Uncharacterized protein (AUH), Gallus gallus

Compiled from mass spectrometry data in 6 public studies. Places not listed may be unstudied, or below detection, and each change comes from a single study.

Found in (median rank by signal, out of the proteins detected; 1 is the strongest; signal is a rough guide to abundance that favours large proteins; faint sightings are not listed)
* liver: #580 of 3300 (2 studies, 400 to 760)
* brain: #870 of 6300 (1 study)
* chondrogenic micromass culture: #1500 of 5900 (1 study)
* DT40 cells: #3900 of 6100 (1 study)

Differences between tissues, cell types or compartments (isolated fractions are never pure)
* Gallus gallus embryo cells; migrasomes (trypsin) vs cell body: 2.3× higher (n=2)